Nicastrin (I79_006475) in Cricetulus griseus

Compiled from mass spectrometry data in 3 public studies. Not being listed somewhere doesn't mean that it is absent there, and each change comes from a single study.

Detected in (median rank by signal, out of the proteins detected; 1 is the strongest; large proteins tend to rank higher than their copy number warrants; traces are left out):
CHO-K1GS cells [rank 1300 of 4700 (1 study)]
CHO-K1 cells [rank 2000 of 5000 (2 studies, 1800 to 2200)]

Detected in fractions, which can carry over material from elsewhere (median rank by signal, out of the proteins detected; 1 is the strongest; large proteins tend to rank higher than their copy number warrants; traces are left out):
CHO cells, subcellular fractions pooled [rank 700 of 4600 (1 study)]

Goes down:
stationary phase (168 h) vs exponential growth phase (96 h), in non-antibody-producing CHO-K1GS cells grown in shake-flask culture: 1.6× (n=4)